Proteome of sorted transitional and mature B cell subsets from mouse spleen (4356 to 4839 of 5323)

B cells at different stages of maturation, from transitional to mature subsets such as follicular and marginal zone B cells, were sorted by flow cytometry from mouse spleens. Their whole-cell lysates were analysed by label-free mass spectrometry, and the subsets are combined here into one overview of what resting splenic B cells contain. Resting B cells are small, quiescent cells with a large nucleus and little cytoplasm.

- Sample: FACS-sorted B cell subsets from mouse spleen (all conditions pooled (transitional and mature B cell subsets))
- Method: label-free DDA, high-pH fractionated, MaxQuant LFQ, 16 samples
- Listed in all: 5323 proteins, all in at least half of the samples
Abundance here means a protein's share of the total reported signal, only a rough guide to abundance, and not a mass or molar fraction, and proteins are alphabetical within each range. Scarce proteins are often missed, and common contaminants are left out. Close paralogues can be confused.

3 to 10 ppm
- Alpha- and gamma-adaptin-binding protein p34 (Aagab)
- Mitochondrial potassium channel ATP-binding subunit (Abcb8)
- ATP-binding cassette sub-family G member 3 (Abcg3)
- Isobutyryl-CoA dehydrogenase, mitochondrial (Acad8)
- Short/branched chain specific acyl-CoA dehydrogenase, mitochondrial (Acadsb)
- Acetyl-coenzyme A synthetase, cytoplasmic (Acss2)
- Actin-related protein 6 (Actr6)
- tRNA-specific adenosine deaminase 1 (Adat1)
- tRNA-specific adenosine deaminase 2 (Adat2)
- Probable inactive tRNA-specific adenosine deaminase-like protein 3 (Adat3)
- Adenylate cyclase type 7 (Adcy7)
- Adipose-secreted signaling protein (Adissp)
- Mitochondrial inner membrane m-AAA protease component AFG3L1 (Afg3l1)
- Arf-GAP domain and FG repeat-containing protein 2 (Agfg2)
- 1-acyl-sn-glycerol-3-phosphate acyltransferase delta (Agpat4)
- A-kinase anchor protein 10, mitochondrial (Akap10)
- A kinase anchor protein 11 (Akap11)
- 1,5-anhydro-D-fructose reductase (Akr1e2)
- Alpha-aminoadipic semialdehyde dehydrogenase (Aldh7a1)
- Dol-P-Man:Man(5)GlcNAc(2)-PP-Dol alpha-1,3-mannosyltransferase (Alg3)
- Alpha-1,2-mannosyltransferase ALG9 (Alg9)
- Alpha-ketoglutarate-dependent dioxygenase alkB homolog 3 (Alkbh3)
- AMMECR1-like protein (Ammecr1l)
- Ankyrin repeat domain-containing protein 11 (Ankrd11)
- Ankyrin repeat domain-containing protein 17 (Ankrd17)
- Serine/threonine-protein phosphatase 6 regulatory ankyrin repeat subunit A (Ankrd28)
- AP-3 complex subunit sigma-1 (Ap3s1)
- AP-3 complex subunit sigma-2 (Ap3s2)
- AP-5 complex subunit mu-1 (Ap5m1)
- Aprataxin (Aptx)
- ADP-ribosylation factor GTPase-activating protein 3 (Arfgap3)
- Rho GTPase-activating protein 18 (Arhgap18)
- Rho GTPase-activating protein 24 (Arhgap24)
- Rho guanine nucleotide exchange factor 11 (Arhgef11)
- ADP-ribosylation factor-like protein 5A (Arl5a)
- ADP-ribosylation factor-like protein 6-interacting protein 6 (Arl6ip6)
- Aryl hydrocarbon receptor nuclear translocator (Arnt)
- Cyclic AMP-dependent transcription factor ATF-1 (Atf1)
- Protein Atg16l2 (Atg16l2)
- Autophagy-related protein 2 homolog A (Atg2a)
- Renin receptor (Atp6ap2)
- Probable phospholipid-transporting ATPase IIB (Atp9b)
- ATP synthase mitochondrial F1 complex assembly factor 1 (Atpaf1)
- Serine/threonine-protein kinase ATR (Atr)
- Ataxin-2 (Atxn2)
- UDP-GlcNAc:betaGal beta-1,3-N-acetylglucosaminyltransferase 8 (B3gnt8)
- HMG box transcription factor BBX (Bbx)
- 2-oxoisovalerate dehydrogenase subunit alpha, mitochondrial (Bckdha)
- 2-oxoisovalerate dehydrogenase subunit beta, mitochondrial (Bckdhb)
- B-cell CLL/lymphoma 7 protein family member C (Bcl7c)
- BCL-6 corepressor (Bcor)
- Breakpoint cluster region protein (Bcr)
- BEN domain-containing protein 5 (Bend5)
- BET1 homolog (Bet1)
- BRD4-interacting chromatin-remodeling complex-associated protein-like (Bicral)
- Bridge-like lipid transfer protein family member 2 (Bltp2)
- BolA-like protein 3 (Bola3)
- Bromodomain and WD repeat-containing protein 1 (Brwd1)
- Nuclear nucleic acid-binding protein C1D (C1d)
- Calcium/calmodulin-dependent protein kinase type II subunit gamma (Camk2g)
- Cullin-associated NEDD8-dissociated protein 2 (Cand2)
- Soluble calcium-activated nucleotidase 1 (Cant1)
- Calpain-7 (Capn7)
- Protein CASC3 (Casc3)
- Caspase-7 (Casp7)
- Protein CBFA2T3 (Cbfa2t3)
- Coiled-coil domain-containing protein 117 (Ccdc117)
- Coiled-coil domain-containing protein 127 (Ccdc127)
- Coiled-coil domain containing 71 like (Ccdc71l)
- Coiled-coil domain-containing protein 97 (Ccdc97)
- Cyclin-L1 (Ccnl1)
- Cyclin-Y (Ccny)
- Copper chaperone for superoxide dismutase (Ccs)
- Codanin-1 (Cdan1)
- Translation initiation factor eIF2 assembly protein (Cdc123)
- Cyclin-dependent kinase 4 (Cdk4)
- Cell adhesion molecule CEACAM1 (Ceacam1)
- Centromere protein O (Cenpo)
- Centrosomal protein of 128 kDa (Cep128)
- Centrosomal protein of 152 kDa (Cep152)
- Centrosomal protein of 97 kDa (Cep97)
- Coiled-coil-helix-coiled-coil-helix domain containing 10 (Chchd10)
- Mitochondrial intermembrane space import and assembly protein 40 (Chchd4)
- Chromodomain-helicase-DNA-binding protein 9 (Chd9)
- Serine/threonine-protein kinase Chk2 (Chek2)
- Chitinase domain-containing protein 1 (Chid1)
- Charged multivesicular body protein 7 (Chmp7)
- CLK4-associating serine/arginine rich protein (Clasrp)
- H(+)/Cl(-) exchange transporter 3 (Clcn3)
- H(+)/Cl(-) exchange transporter 7 (Clcn7)
- Consortin (Cnst)
- COMM domain-containing protein 7 (Commd7)
- COMM domain-containing protein 9 (Commd9)
- Catechol O-methyltransferase domain-containing protein 1 (Comtd1)
- Cytochrome c oxidase subunit 7A2-like, mitochondrial (Cox7a2l)
- Carnitine O-acetyltransferase (Crat)
- Cysteine-rich PDZ-binding protein (Cript)
- CREB-regulated transcription coactivator 1 (Crtc1)
- CREB-regulated transcription coactivator 3 (Crtc3)
- Crystallin beta-gamma domain containing 1 (Crybg1)
- Quinone oxidoreductase (Cryz)
- Cystatin-C (Cst3)
- CTD nuclear envelope phosphatase 1 (Ctdnep1)
- Cytoplasmic tRNA 2-thiolation protein 1 (Ctu1)
- C-X-C chemokine receptor type 5 (Cxcr5)
- Cysteine and histidine-rich protein 1 (Cyhr1)
- 24-hydroxycholesterol 7-alpha-hydroxylase (Cyp39a1)
- Dephospho-CoA kinase domain-containing protein (Dcakd)
- mRNA-decapping enzyme 1B (Dcp1b)
- DCN1-like protein 5 (Dcun1d5)
- Sphingolipid delta(4)-desaturase DES1 (Degs1)
- Derlin-2 (Derl2)
- Microprocessor complex subunit DGCR8 (Dgcr8)
- Diacylglycerol kinase epsilon (Dgke)
- Trans-1,2-dihydrobenzene-1,2-diol dehydrogenase (Dhdh)
- Protein diaphanous homolog 2 (Diaph2)
- Dynein axonemal assembly factor 5 (Dnaaf5)
- DnaJ homolog subfamily C member 1 (Dnajc1)
- DnaJ homolog subfamily C member 17 (Dnajc17)
- 2-(3-amino-3-carboxypropyl)histidine synthase subunit 1 (Dph1)
- Diphthine methyltransferase (Dph7)
- Protein C-mannosyl-transferase DPY19L1 (Dpy19l1)
- Dystonin (Dst)
- D-aminoacyl-tRNA deacylase 2 (Dtd2)
- Dual specificity protein phosphatase 12 (Dusp12)
- Dynein light chain Tctex-type 3 (Dynlt3)
- Transcription factor E2F4 (E2f4)
- Nondiscriminating glutamyl-tRNA synthetase EARS2, mitochondrial (Ears2)
- Peroxisomal bifunctional enzyme (Ehhadh)
- Etoposide-induced protein 2.4 (Ei24)
- eIF-2-alpha kinase GCN2 (Eif2ak4)
- Eukaryotic translation initiation factor 4E type 3 (Eif4e3)
- ETS-related transcription factor Elf-4 (Elf4)
- RNA polymerase II elongation factor ELL (Ell)
- Elongator complex protein 5 (Elp5)
- ER membrane protein complex subunit 10 (Emc10)
- Ectopic P granules protein 5 homolog (Epg5)
- Ergosterol biosynthetic protein 28 homolog (Erg28)
- N-acetyltransferase ESCO1 (Esco1)
- Protein phosphatase EYA3 (Eya3)
- Fatty-acid amide hydrolase 1 (Faah)
- Oxaloacetate tautomerase FAHD1, mitochondrial (Fahd1)
- Protein FAM118B (Fam118b)
- Protein FAM169B (Fam169b)
- Glycosaminoglycan xylosylkinase (Fam20b)
- Protein FAM3A (Fam3a)
- Protein FAM91A1 (Fam91a1)
- FAST kinase domain-containing protein 2, mitochondrial (Fastkd2)
- FAST kinase domain-containing protein 5, mitochondrial (Fastkd5)
- F-box only protein 6 (Fbxo6)
- rRNA-processing protein FCF1 homolog (Fcf1)
- Immunoglobulin mu Fc receptor (Fcmr)
- L-fucose kinase (Fcsk)
- Flt3-interacting zinc finger protein 1 (Fiz1)
- Peptidyl-prolyl cis-trans isomerase FKBP11 (Fkbp11)
- Fibronectin type-III domain-containing protein 3A (Fndc3a)
- Tissue alpha-L-fucosidase (Fuca1)
- Polypeptide N-acetylgalactosaminyltransferase 2 (Galnt2)
- GATA zinc finger domain-containing protein 1 (Gatad1)
- Lysosomal acid glucosylceramidase (Gba1)
- GH3 domain-containing protein (Ghdc)
- PDZ domain-containing protein GIPC1 (Gipc1)
- mRNA export factor GLE1 (Gle1)
- Golgi-associated plant pathogenesis-related protein 1 (Glipr2)
- Glycerate kinase (Glyctk)
- Golgin subfamily A member 7 (Golga7)
- Golgi phosphoprotein 3-like (Golph3l)
- Vesicle transport protein GOT1B (Golt1b)
- GRAM domain-containing protein 2B (Gramd2b)
- G-rich sequence factor 1 (Grsf1)
- General transcription factor IIH subunit 3 (Gtf2h3)
- 5-taurinomethyluridine-[tRNA] synthase subunit GTPB3, mitochondrial (Gtpbp3)
- GDH/6PGL endoplasmic bifunctional protein (H6pd)
- HAUS augmin-like complex subunit 1 (Haus1)
- Histone deacetylase 5 (Hdac5)
- Protein deacetylase HDAC6 (Hdac6)
- Hdc homolog, cell cycle regulator (Heca)
- Hematopoietically-expressed homeobox protein Hhex (Hhex)
- Protein Hikeshi (Hikeshi)
- HIRA-interacting protein 3 (Hirip3)
- Hippocalcin-like protein 1 (Hpcal1)
- BLOC-2 complex member HPS6 (Hps6)
- Antiviral innate immune response effector IFIT1 (Ifit1)
- Interferon-related developmental regulator 2 (Ifrd2)
- Immunoglobulin heavy variable V1-18 (Ighv1-18)
- Cytokine receptor common subunit gamma (Il2rg)
- Inhibitor of growth protein 3 (Ing3)
- Inhibitor of growth protein 5 (Ing5)
- Type II inositol 3,4-bisphosphate 4-phosphatase (Inpp4b)
- Integrator complex subunit 15 (Ints15)
- Importin-13 (Ipo13)
- Interleukin-1 receptor-associated kinase 1 (Irak1)
- Iron-sulfur cluster assembly 1 homolog, mitochondrial (Isca1)
- Kinase (Itpkb)
- Tyrosine-protein kinase JAK3 (Jak3)
- Bifunctional arginine demethylase and lysyl-hydroxylase JMJD6 (Jmjd6)
- Bifunctional peptidase and (3S)-lysyl hydroxylase Jmjd7 (Jmjd7)
- Protein JTB (Jtb)
- Histone acetyltransferase KAT2A (Kat2a)
- Kelch repeat and BTB domain-containing protein 4 (Kbtbd4)
- Lysine-specific demethylase 2B (Kdm2b)
- Lysine-specific demethylase 3A (Kdm3a)
- KIF-binding protein (Kifbp)
- Kinesin light chain 2 (Klc2)
- Importin subunit alpha-1 (Kpna2)
- Kynurenine--oxoglutarate transaminase 1 (Kyat1)
- Proto-oncogene tyrosine-protein kinase LCK (Lck)
- Leukocyte receptor cluster member 1 homolog (Leng1)
- Leukocyte receptor cluster member 9 (Leng9)
- Galectin-8 (Lgals8)
- Legumain (Lgmn)
- Lipoyl synthase, mitochondrial (Lias)
- Lysosomal acid lipase/cholesteryl ester hydrolase (Lipa)
- Lethal(2) giant larvae protein homolog 1 (Llgl1)
- VIP36-like protein (Lman2l)
- Lysophosphatidylcholine acyltransferase 2 (Lpcat2)
- Lipoma-preferred partner homolog (Lpp)
- Leucine-rich repeat flightless-interacting protein 2 (Lrrfip2)
- Lysosomal-trafficking regulator (Lyst)
- Transcription factor MafK (Mafk)
- Epididymis-specific alpha-mannosidase (Man2b2)
- Dual specificity mitogen-activated protein kinase kinase 7 (Map2k7)
- Mitogen-activated protein kinase kinase kinase 1 (Map3k1)
- Mitogen-activated protein kinase kinase kinase 4 (Map3k4)
- Mitogen-activated protein kinase kinase kinase 7 (Map3k7)
- MAP/microtubule affinity-regulating kinase 3 (Mark3)
- Methionine--tRNA ligase, mitochondrial (Mars2)
- Methyl-CpG-binding domain protein 4 (Mbd4)
- MBT domain-containing protein 1 (Mbtd1)
- Mediator of RNA polymerase II transcription subunit 13 (Med13)
- Mediator of RNA polymerase II transcription subunit 18 (Med18)
- Mediator of RNA polymerase II transcription subunit 25 (Med25)
- Mediator of RNA polymerase II transcription subunit 6 (Med6)
- Mediator of RNA polymerase II transcription subunit 8 (Med8)
- Glutathione S-transferase 3, mitochondrial (Mgst3)
- Calcium uptake protein 2, mitochondrial (Micu2)
- Mitochondrial intermediate peptidase (Mipep)
- Muskelin (Mkln1)
- Target of rapamycin complex subunit LST8 (Mlst8)
- ER membrane protein complex subunit 5 (Mmgt1)
- Motile sperm domain-containing protein 2 (Mospd2)
- MORF4 family-associated protein 1 (Mrfap1)
- Large ribosomal subunit protein uL18m (Mrpl18)
- Large ribosomal subunit protein mL63 (Mrpl57)
- Large ribosomal subunit protein mL66 (Mrps18a)
- Small ribosomal subunit protein mS25 (Mrps25)
- Myb/SANT-like DNA-binding domain-containing protein 2 (Msantd2)
- E3 ubiquitin-protein ligase MSL2 (Msl2)
- Protein misato homolog 1 (Msto1)
- Cytochrome b (Mt-Cyb)
- Myotubularin-related protein 9 (Mtmr9)
- Mitochondrial transcription rescue factor 1 (Mtres1)
- Peptide chain release factor 1-like, mitochondrial (Mtrf1l)
- Multivesicular body subunit 12A (Mvb12a)
- Diphosphomevalonate decarboxylase (Mvd)
- N-alpha-acetyltransferase 16, NatA auxiliary subunit (Naa16)
- Asparaginyl-tRNA synthetase (Nars2)
- Neurobeachin-like protein 2 (Nbeal2)
- Condensin-2 complex subunit D3 (Ncapd3)
- Condensin-2 complex subunit G2 (Ncapg2)
- Nuclear receptor coactivator 1 (Ncoa1)
- Nuclear distribution protein nudE homolog 1 (Nde1)
- Protein NDRG1 (Ndrg1)
- NADH dehydrogenase [ubiquinone] 1 alpha subcomplex subunit 3 (Ndufa3)
- Complex I intermediate-associated protein 30, mitochondrial (Ndufaf1)
- NADH dehydrogenase [ubiquinone] 1 alpha subcomplex assembly factor 4 (Ndufaf4)
- NADH dehydrogenase [ubiquinone] 1 beta subcomplex subunit 8, mitochondrial (Ndufb8)
- Nuclear envelope integral membrane protein 2 (Nemp2)
- Nucleolus and neural progenitor protein (Nepro)
- Ninein (Nin)
- Nucleoside diphosphate kinase homolog 7 (Nme7)
- Glycylpeptide N-tetradecanoyltransferase 2 (Nmt2)
- NPC intracellular cholesterol transporter 1 (Npc1)
- Neuroplastin (Nptn)
- GTPase NRas (Nras)
- 5-cytosine rRNA methyltransferase NSUN4 (Nsun4)
- tRNA (cytosine(72)-C(5))-methyltransferase NSUN6 (Nsun6)
- N-terminal Xaa-Pro-Lys N-methyltransferase 1 (Ntmt1)
- Mitochondrial coenzyme A diphosphatase NUDT8 (Nudt8)
- ADP-ribose pyrophosphatase, mitochondrial (Nudt9)
- Nucleoporin NUP42 (Nup42)
- 2'-5'-oligoadenylate synthase 3 (Oas3)
- Prolyl 3-hydroxylase OGFOD1 (Ogfod1)
- Oxidoreductase NAD-binding domain-containing protein 1 (Oxnad1)
- Ig kappa chain V-II region 7S34.1 (P01630)
- Ig kappa chain V-V region MOPC 149 (P01636)
- Ig kappa chain V-VI region NQ2-17.4.1 (P04940)
- P2X purinoceptor 4 (P2rx4)
- Presenilin-associated rhomboid-like protein, mitochondrial (Parl)
- Pre-B-cell leukemia transcription factor 2 (Pbx2)
- Pyruvate carboxylase, mitochondrial (Pc)
- Prenylcysteine oxidase 1-like (Pcyox1l)
- Programmed cell death protein 2 (Pdcd2)
- Phosducin-like protein (Pdcl)
- [Pyruvate dehydrogenase (acetyl-transferring)] kinase isozyme 2, mitochondrial (Pdk2)
- PDZ and LIM domain protein 7 (Pdlim7)
- Peroxisomal trans-2-enoyl-CoA reductase (Pecr)
- Protein pelota homolog (Pelo)
- Protein-glucosylgalactosylhydroxylysine glucosidase (Pgghg)
- CDP-diacylglycerol--glycerol-3-phosphate 3-phosphatidyltransferase, mitochondrial (Pgs1)
- Phosphatase and actin regulator 4 (Phactr4)
- PHD finger protein 12 (Phf12)
- PHD and RING finger domain-containing protein 1 (Phrf1)
- GPI ethanolamine phosphate transferase 3, catalytic subunit (Pigo)
- Phosphatidylinositol 4,5-bisphosphate 3-kinase catalytic subunit alpha isoform (Pik3ca)
- Serine/threonine-protein kinase N2 (Pkn2)
- Putative phospholipase B-like 2 (Plbd2)
- Pleckstrin homology domain-containing family M member 1 (Plekhm1)
- Plexin-B2 (Plxnb2)
- POC1 centriolar protein homolog B (Poc1b)
- Protein O-glucosyltransferase 1 (Poglut1)
- DNA polymerase lambda (Poll)
- DNA-directed RNA polymerase II subunit RPB9 (Polr2i)
- DNA-directed RNA polymerase III subunit RPC4 (Polr3d)
- DNA-directed RNA polymerase III subunit RPC6 (Polr3f)
- Ribonuclease P protein subunit p29 (Pop4)
- Ribonuclease P/MRP protein subunit POP5 (Pop5)
- Protection of telomeres protein 1 (Pot1)
- Protein arginine N-methyltransferase 9 (Prmt9)
- Phosphatidylserine synthase 1 (Ptdss1)
- Phosphatidylinositol 3,4,5-trisphosphate 3-phosphatase and dual-specificity protein phosphatase PTEN (Pten)
- Protein tyrosine phosphatase type IVA 3 (Ptp4a3)
- Receptor-type tyrosine-protein phosphatase alpha (Ptpra)
- Receptor-type tyrosine-protein phosphatase epsilon (Ptpre)
- UPF0488 protein C8orf33 homolog (Q3U6N9)
- Ester hydrolase C11orf54 homolog (Q91V76)
- Ashwin (Q922M7)
- Uncharacterized protein C9orf85 homolog (Q9CQ90)
- Protein Njmu-R1 (Q9CYI0)
- Ras-related protein Rab-27A (Rab27a)
- Ras-related protein Rab-7L1 (Rab29)
- Ras-related protein Rab-33B (Rab33b)
- Rab9 effector protein with kelch motifs (Rabepk)
- Cell cycle checkpoint protein RAD17 (Rad17)
- Helicase ARIP4 (Rad54l2)
- RAF proto-oncogene serine/threonine-protein kinase (Raf1)
- Ras-related protein Rap-2b (Rap2b)
- Ribokinase (Rbks)
- RNA-binding protein 43 (Rbm43)
- RNA-binding motif, single-stranded-interacting protein 1 (Rbms1/Rbms3)
- N-acylglucosamine 2-epimerase (Renbp)
- Inactive rhomboid protein 2 (Rhbdf2)
- Rapamycin-insensitive companion of mTOR (Rictor)
- RAD50-interacting protein 1 (Rint1)
- Required for meiotic nuclear division protein 1 homolog (Rmnd1)
- E3 ubiquitin-protein ligase RMND5A (Rmnd5a)
- E3 ubiquitin-protein ligase RNF123 (Rnf123)
- E3 ubiquitin-protein ligase RNF25 (Rnf25)
- RING-box protein 2 (Rnf7)
- Ribulose-phosphate 3-epimerase (Rpe)
- Ribonuclease P protein subunit p14 (Rpp14)
- Ribosomal protein S6 kinase beta-1 (Rps6kb1)
- Ribonucleoside-diphosphate reductase subunit M2 B (Rrm2b)
- Probable ribosome biogenesis protein RLP24 (Rsl24d1)
- Protein RUFY3 (Rufy3)
- Sex comb on midleg-like protein 4 (Scml4)
- Syntenin-1 (Sdcbp)
- Succinate dehydrogenase [ubiquinone] cytochrome b small subunit, mitochondrial (Sdhd)
- Protein transport protein Sec24A (Sec24a)
- Selenocysteine insertion sequence-binding protein 2 (Secisbp2)
- Sentrin-specific protease 6 (Senp6)
- Serpin B6 (Serpinb6)
- Histone-lysine N-methyltransferase SETD7 (Setd7)
- Serine/threonine-protein kinase Sgk3 (Sgk3)
- SH3 domain-binding protein 2 (Sh3bp2)
- SID1 transmembrane family member 2 (Sidt2)
- NAD-dependent protein deacylase sirtuin-6 (Sirt6)
- Peroxisomal membrane protein PMP34 (Slc25a17)
- Mitochondrial adenyl nucleotide antiporter SLC25A24 (Slc25a24)
- Mitochondrial outer membrane protein SLC25A46 (Slc25a46)
- Zinc transporter 7 (Slc30a7)
- Probable RNA polymerase II nuclear localization protein SLC7A6OS (Slc7a6os)
- Nonsense-mediated mRNA decay factor SMG5 (Smg5)
- Single-strand selective monofunctional uracil DNA glycosylase (Smug1)
- Sorting nexin-15 (Snx15)
- Sorting nexin-29 (Snx29)
- Spartin (Spart)
- Spindle and centriole-associated protein 1 (Spice1)
- 28S rRNA (uridine-N(3))-methyltransferase (Spout1)
- Signal peptide peptidase-like 2A (Sppl2a)
- SRSF protein kinase 3 (Srpk3)
- Microtubule nucleation factor SSNA1 (Ssna1)
- START domain-containing protein 10 (Stard10)
- StAR-related lipid transfer protein 3 (Stard3)
- Double-stranded RNA-binding protein Staufen homolog 1 (Stau1)
- Stromal interaction molecule 2 (Stim2)
- E3 ubiquitin-protein ligase CHIP (Stub1)
- Syntaxin-17 (Stx17)
- Transcription factor SPT20 homolog (Supt20h)
- Surfeit locus protein 1 (Surf1)
- Surfeit locus protein 2 (Surf2)
- Synaptojanin-1 (Synj1)
- Transcriptional adapter 3 (Tada3)
- Transcription initiation factor TFIID subunit 3 (Taf3)
- TAF5-like RNA polymerase II p300/CBP-associated factor-associated factor 65 kDa subunit 5L (Taf5l)
- Transcription initiation factor TFIID subunit 8 (Taf8)
- TBC1 domain family member 10A (Tbc1d10a)
- TBC1 domain family member 22A (Tbc1d22a)
- TBC1 domain family member 8B (Tbc1d8b)
- Transcription elongation factor A N-terminal and central domain-containing protein 2 (Tceanc2)
- Transcription factor 12 (Tcf12)
- Ribosome quality control complex subunit TCF25 (Tcf25)
- Tudor domain-containing protein 7 (Tdrd7)
- Tyrosine-protein kinase Tec (Tec)
- Tectonin beta-propeller repeat-containing protein 1 (Tecpr1)
- Terminal nucleotidyltransferase 4B (Tent4b)
- Testis-expressed protein 264 homolog (Tex264)
- Transforming growth factor beta-1 proprotein (Tgfb1)
- TGF-beta receptor type-2 (Tgfbr2)
- Transforming growth factor-beta receptor-associated protein 1 (Tgfbrap1)
- Trimethylguanosine synthase (Tgs1)
- Thrombospondin-1 (Thbs1)
- Fructose-2,6-bisphosphatase TIGAR (Tigar)
- Tigger transposable element-derived protein 2 (Tigd2)
- Mitochondrial import inner membrane translocase subunit Tim10 (Timm10)
- Mitochondrial import inner membrane translocase subunit Tim21 (Timm21)
- Triokinase/FMN cyclase (Tkfc)
- TLE family member 5 (Tle5)
- Serine/threonine-protein kinase tousled-like 1 (Tlk1)
- Transmembrane emp24 domain-containing protein 4 (Tmed4)
- Protein TMED8 (Tmed8)
- Transmembrane protein 120A (Tmem120a)
- Transmembrane protein 131-like (Tmem131l)
- Endosomal/lysosomal proton channel TMEM175 (Tmem175)
- Transmembrane protein 179B (Tmem179b)
- Transmembrane protein 192 (Tmem192)
- Transmembrane protein 256 (Tmem256)
- TATA element modulatory factor (Tmf1)
- Tumor necrosis factor alpha-induced protein 3 (Tnfaip3)
- Tensin-3 (Tns3)
- Torsin-2A (Tor2a)
- TRAF-type zinc finger domain-containing protein 1 (Trafd1)
- Trafficking protein particle complex subunit 10 (Trappc10)
- Tripartite motif-containing protein 26 (Trim26)
- E3 ubiquitin-protein ligase TRIM32 (Trim32)
- Tripartite motif-containing protein 59 (Trim59)
- Thyroid hormone receptor interactor 11 (Trip11)
- Activating signal cointegrator 1 (Trip4)
- tRNA selenocysteine 1-associated protein 1 (Trnau1ap)
- tRNA-splicing endonuclease subunit Sen54 (Tsen54)
- Tetratricopeptide repeat protein 27 (Ttc27)
- Transcription termination factor 2 (Ttf2)
- Non-receptor tyrosine-protein kinase TYK2 (Tyk2)
- Ubiquitin-conjugating enzyme E2 A (Ube2a)
- Ubinuclein-1 (Ubn1)
- Ubinuclein-2 (Ubn2)
- Ubiquinol-cytochrome c reductase complex assembly factor 2 (Uqcc2)
- U6 snRNA phosphodiesterase 1 (Usb1)
- Ubiquitin carboxyl-terminal hydrolase 11 (Usp11)
- Ubiquitin carboxyl-terminal hydrolase 38 (Usp38)
- Vacuolar protein sorting 13D (Vps13d)
- Vacuolar protein sorting-associated protein 37A (Vps37a)
- Vacuolar protein sorting-associated protein 8 homolog (Vps8)
- Vesicle transport through interaction with t-SNAREs homolog 1A (Vti1a)
- WD repeat and HMG-box DNA-binding protein 1 (Wdhd1)
- GATOR2 complex protein WDR24 (Wdr24)
- WD repeat domain-containing protein 83 (Wdr83)
- Telomerase Cajal body protein 1 (Wrap53)
- NEDD4-like E3 ubiquitin-protein ligase WWP2 (Wwp2)
- DNA repair protein XRCC4 (Xrcc4)
- Xyloside xylosyltransferase 1 (Xxylt1)
- Protein YIF1A (Yif1a)
- Protein yippee-like 5 (Ypel5)
- Threonylcarbamoyl-AMP synthase (Yrdc)
- Zinc finger and BTB domain-containing protein 11 (Zbtb11)
- Zinc finger and BTB domain containing 21 (Zbtb21)
- Probable ribonuclease ZC3H12D (Zc3h12d)
- Zinc finger CCCH domain-containing protein 3 (Zc3h3)
- Palmitoyltransferase ZDHHC17 (Zdhhc17)
- Protein zer-1 homolog (Zer1)
- AN1-type zinc finger protein 1 (Zfand1)
- Zinc finger, C3H1-type containing (Zfc3h1)
- Zinc finger protein 41 (Zfp41)
- Zinc finger protein-like 1 (Zfpl1)
- Zinc finger protein with KRAB and SCAN domains 3 (Zkscan3)
- Zinc finger MIZ domain-containing protein 2 (Zmiz2)
- Zinc finger protein 106 (Znf106)
- Zinc finger protein 131 (Znf131)
- Zinc finger protein 280D (Znf280d)
- E3 ubiquitin-protein ligase ZNF598 (Znf598)
- Zinc finger protein 608 (Znf608)
- Zinc finger protein 668 (Znf668)
- Zinc finger protein 787 (Znf787)
- Protein zyg-11 homolog B (Zyg11b)